# Lipids of mouse ear skin (wild-type C57BL/6J, positive ion mode) [1-360 of 720]

Ear skin from young adult male wild-type C57BL/6J mice was extracted with methanol and chloroform. The extract was analysed by reversed-phase LC-MS/MS in positive ion mode, which favours neutral lipids such as triacylglycerols and cholesteryl esters, as well as choline phospholipids. Lipids were annotated with MS-DIAL.

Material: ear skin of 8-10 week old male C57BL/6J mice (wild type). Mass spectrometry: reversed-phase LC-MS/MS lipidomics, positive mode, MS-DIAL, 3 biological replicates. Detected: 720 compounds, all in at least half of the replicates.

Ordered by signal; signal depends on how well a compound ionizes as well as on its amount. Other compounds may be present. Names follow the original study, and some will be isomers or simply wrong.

Rank	Metabolite
1	TG 16:1_16:1_18:1
2	TG 14:1_16:1_18:1
3	TG 16:1_18:1_18:1
4	TG 16:1_18:1_18:2
5	TG 16:0_16:1_18:1
6	TG 16:0_16:1_16:1
7	TG 16:0_18:1_18:1
8	TG 18:1_18:2_18:2
9	TG 18:1_18:1_18:2
10	TG 14:1_16:1_16:1
11	TG 18:1_18:1_18:1
12	TG 16:1_16:1_18:2
13	TG 16:1_18:2_18:2
14	TG 14:0_16:1_16:1
15	PC 16:0_18:2
16	PC 16:0_18:1
17	TG 16:0_16:0_18:1
18	TG 18:2_18:2_18:2
19	TG 16:0_16:0_16:1
20	TG 14:1_16:1_18:2
21	PC 18:1_18:2
22	PC 16:0_20:4
23	TG 14:0_16:0_16:1
24	PC 16:0_22:6
25	PC 16:0_16:0
26	PC 18:0_18:2
27	PC 18:1_18:1
28	TG 18:0_18:1_18:1
29	TG 14:0_14:1_16:1
30	PC 16:0_16:1
31	LPC 16:0
32	TG 16:1_16:2_18:2
33	SM 18:1;O2/16:0
34	TG 18:1_20:1_18:2
35	TG 16:1_16:1_17:1
36	TG 16:1_17:1_18:1
37	PC 18:2_18:2
38	TG 18:1_18:2_20:2
39	TG 16:1_18:2_18:3
40	TG 16:0_18:1_22:6
41	TG 16:0_18:0_18:1
42	TG 18:1_18:1_20:1
43	TG 14:0_16:0_14:1
44	TG 16:1_18:1_22:6
45	Cer 17:1;O2/26:0
46	TG 16:1_18:1_20:5
47	TG 16:1_16:1_22:6
48	TG 17:1_18:1_18:1
49	TG 16:0_17:1_18:1
50	TG 18:2_18:2_18:3
51	TG 15:0_16:1_18:1
52	PC 16:1_16:1
53	PC 16:1_18:2
54	PC 18:0_18:1
55	PC 18:0_20:4
56	PE 18:1_18:1
57	PC 18:0_22:6
58	LPC 18:0
59	Cer 16:1;O2/26:0
60	TG 15:1_16:1_16:1
61	TG 15:0_16:1_16:1
62	TG 14:1_14:1_16:1
63	PC 17:0_18:1
64	TG 14:0_16:0_18:0
65	TG 16:1_18:2_18:4
66	SM 18:1;O2/24:0
67	SM 18:1;O2/24:1
68	SM 33:1;O3
69	PC 18:1_20:4
70	PC 24:0_18:2
71	PC 24:0_18:1
72	TG O-18:0_20:1_20:1
73	PE P-16:0/20:4
74	TG 18:1_18:1_22:6
75	LPC 24:0
76	TG 17:1_18:1_18:2
77	SM 34:1;O3
78	TG 16:0_16:1_18:2
79	PE 18:1_18:2
80	TG 18:2_18:2_22:6
81	Sphingosine 17:1
82	TG 16:0_18:0_20:3
83	TG 16:1_18:2_22:6
84	TG 16:0_18:1_18:2
85	Cer 17:1;O2/24:0
86	Cer 18:1;O2/26:0
87	TG 20:1_18:2_18:3
88	PE 18:0_20:4
89	TG 14:1_16:1_20:2
90	DG 16:1_16:1
91	TG O-16:0_20:1_20:1
92	Cer 17:0;O2/26:0
93	TG 16:1_17:1_18:2
94	DG 16:1_18:1
95	TG 18:1_18:2_22:6
96	SM 17:1;O2/16:0
97	PI 38:4
98	Cer 16:1;O2/26:0;O
99	PC 36:3
100	PE P-16:0/22:5
101	PC 15:0_18:1
102	CAR 16:0
103	LPC 18:1
104	PS 18:0_18:1
105	TG 16:0_18:1_20:1
106	PC 34:2
107	TG 14:1_16:1_16:2
108	PC 18:2_22:6
109	PC 30:0
110	TG 16:0_18:1_19:1
111	DG O-17:1_21:1
112	Sphingosine
113	TG 14:0_16:0_16:0
114	PC 38:4
115	PC 17:1_18:1
116	HexCer 42:1;O4
117	TG 17:1_18:1_20:1
118	SM 43:0;O2
119	TG 12:0_14:0_16:1
120	PE P-16:0/18:1
121	TG 14:0_16:1_18:1
122	TG 16:0_14:1_16:1
123	SM 36:1;O2
124	PC 36:2
125	PE P-16:0/22:6
126	PC 34:1
127	PE 40:6
128	TG 10:0_14:0_18:2
129	DG 16:0_16:1
130	CAR 18:1
131	HexCer 18:1;O2/24:0
132	DG 18:1_18:2
133	TG 15:0_16:0_18:1
134	PE 18:1_22:6
135	TG 16:1_18:2_16:3
136	PE 18:0_18:2
137	Cer 18:0;O2/26:0
138	TG 14:1_16:1_18:3
139	Cer 17:1;O2/28:3
140	PC 38:3
141	CE 22:1
142	PC 18:1_22:6
143	PC 36:5
144	TG 16:0_18:1_22:1
145	PE P-18:1/18:1
146	PC 15:0_18:2
147	TG 15:0_14:1_16:1
148	PE 16:0_22:6
149	HexCer 18:1;O2/24:0;O
150	LPC 18:2
151	TG 18:1_18:2_18:3
152	PE 18:1_20:4
153	SM 18:1;O2/24:2
154	PE 16:0_18:2
155	TG 14:0_18:2_18:3
156	Cer 17:1;O2/26:0;O
157	TG 14:0_18:2_16:4
158	PC 15:0_16:0
159	TG 15:0_18:2_20:5
160	TG 16:1_17:1_22:5
161	PE P-18:0/20:4
162	PC O-38:8
163	DG 16:0_18:1
164	TG 15:0_16:0_16:1
165	DG O-17:1_22:1
166	TG 18:1_19:1_18:2
167	Cer 18:1;O2/26:0;O
168	CE 20:0
169	LPE 18:1
170	PE 16:0_18:1
171	TG 16:0_16:0_18:0
172	Sphinganine
173	PC 36:4
174	SM 40:1;O2
175	TG 15:1_16:1_18:2
176	TG O-20:0_20:1_20:1
177	PC 17:1_18:2
178	TG 14:1_16:1_22:6
179	PC 38:6
180	DG 18:2_18:2
181	PS 40:6
182	PC 41:1
183	DG O-18:0/20:1
184	TG 16:1_18:1_24:1
185	DG 16:1_18:2
186	Cer 16:1;O2/24:0
187	TG O-18:0_20:0_20:1
188	TG 14:0_14:0_16:0
189	PE P-18:1/22:6
190	DG 18:1_18:1
191	TG 17:0_18:1_22:6
192	LPE 18:0
193	TG 10:0_12:0_18:2
194	TG 18:1_22:1_18:2
195	CAR 18:2
196	PC 32:0
197	TG 17:1_18:1_18:3
198	TG 16:0_17:2_20:4
199	PC 16:0_18:0
200	CAR 18:0
201	TG 18:2_18:3_22:6
202	PE 18:0_18:1
203	TG 17:0_18:2_20:4
204	TG 17:0_18:1_18:2
205	TG 17:1_18:1_22:6
206	PC O-36:5
207	PC 32:1
208	Cer 18:1;O2/24:1
209	TG 16:0_16:0_16:0
210	TG 16:0_17:0_18:1
211	PC O-34:1
212	PC O-44:1
213	PI 34:2
214	PE P-18:1/18:2
215	TG O-20:1_18:0_18:0
216	TG 16:1_18:3_22:6
217	PE 38:3
218	PC 38:7
219	TG 8:0_16:1_18:2
220	TG 18:1_18:2_22:4
221	TG 12:0_14:0_16:0
222	PC 14:0_16:1
223	SM 34:1;O2
224	TG 16:1_17:1_22:6
225	TG 10:0_16:1_18:2
226	Cer 17:0;O2/24:0
227	PE P-18:0/18:1
228	LPE O-16:1
229	TG 18:2_18:2_21:2
230	CE 18:1
231	PC O-34:3
232	CE 20:1
233	PE P-16:0/18:2
234	DG O-16:0/20:1
235	LPC 16:1
236	PC O-44:0
237	TG 18:1_18:2_22:2
238	SM 42:1;O2
239	TG 14:1_15:1_16:1
240	PC 40:6
241	PE 18:2_18:2
242	PC O-40:10
243	TG 14:1_15:1_18:1
244	LPC 22:0
245	SM 38:1;O2
246	TG 16:0_18:0_20:1
247	PC 36:1
248	TG O-16:0_16:1_18:1
249	PC O-36:4
250	SM 32:1;O3
251	DG 14:1_16:1
252	PC O-42:0
253	Cer 17:1;O2/26:3
254	LPE O-18:2
255	DG 18:0_20:4
256	CE 21:0
257	TG 19:1_18:2_22:6
258	Cer 17:0;O2/26:0;O
259	TG 18:1_19:1_22:6
260	PC 31:1
261	HexCer 17:1;O2/26:0
262	DG 14:0_16:1
263	TG 8:0_16:0_16:1
264	PC 38:2
265	TG 14:1_18:2_22:6
266	PC O-46:2
267	TG 12:0_16:1_22:6
268	PC O-38:5
269	TG 17:1_18:2_22:6
270	PC 18:0_20:3
271	TG 15:1_16:1_18:1
272	PE P-18:0/22:6
273	TG 15:1_18:2_18:3
274	TG 16:1_17:1_18:3
275	TG O-16:0_16:1_16:1
276	DG O-17:0/22:1
277	SPB 16:1;O2
278	PC 42:2
279	PC 35:1
280	PI 36:4
281	PC O-32:1
282	PC 37:2
283	PC 32:2
284	TG 16:0_18:1_24:5
285	PI 36:2
286	PE P-18:1/20:5
287	PC 42:1
288	PC 41:2
289	TG 16:1_19:2_16:4
290	SM 16:1;O2/16:0
291	SM 17:1;O2/24:1
292	TG 16:0_18:1_24:1
293	PC O-40:9
294	SM 16:1;O2/25:0
295	PC 34:3
296	PC 22:0_18:2
297	CAR 16:1
298	CerEOS 18:1;O2/52:3
299	PC 43:2
300	SM 43:1;O2
301	PE 17:1_18:1
302	SM 35:1;O2
303	TG 10:0_18:1_18:3
304	TG 14:1_16:1_16:3
305	DG 18:0_18:1
306	PC 33:0
307	PC 40:7
308	CE 22:0
309	CE 24:1
310	TG 10:0_14:0_16:0
311	LPE 16:0
312	SM 35:4;O3
313	TG O-18:1_18:0_18:0
314	SM 34:2;O2
315	PC 35:2
316	TG 14:0_15:0_16:1
317	PI 38:5
318	PC 20:0_18:2
319	SM 34:0;O2
320	PE 18:1_20:1
321	TG 14:1_17:2_18:2
322	Cer 18:0;O2/18:0
323	CAR 14:0
324	DG O-20:0/20:1
325	PI 34:1
326	PE P-16:0/16:1
327	PC 40:5
328	TG 10:0_12:0_18:3
329	CE 19:0
330	Cer 17:1;O2/29:0;O
331	PS 38:3
332	CerEOS 17:1;O2/50:2
333	Cer 20:0;O2/18:0
334	DG 16:0_16:0
335	TG O-14:0_20:1_20:1
336	PE 44:4
337	PC O-40:1
338	PS 40:5
339	HexCer 18:1;O2/25:1;O
340	NAE 20:3
341	PI 36:1
342	HexCer 18:1;O2/18:0;O
343	TG O-18:0_20:1_22:1
344	TG 18:2_20:5_22:6
345	PC 34:4
346	Cer 16:0;O2/24:0
347	LPC 17:0
348	PE O-45:5
349	TG 16:1_18:2_20:4
350	PC 39:5
351	PE 16:1_18:2
352	LPC 23:0
353	SM 44:0;O3
354	Cer 17:1;O2/24:0;O
355	LPE 20:4
356	TG O-16:0_18:0_20:1
357	TG 15:1_16:1_16:2
358	DG O-17:1/20:1
359	LPC 25:0
360	PC 37:3

Triacylglycerols rich in palmitoleate (16:1) and 14:1 chains dominate the top, consistent with sebaceous gland and subcutaneous fat lipids in ear skin. Very-long-chain ceramides and acylceramides (CerEOS) of the epidermal barrier also appear. Triacylglycerols ionize efficiently as ammonium adducts, so their ranks partly reflect detector response.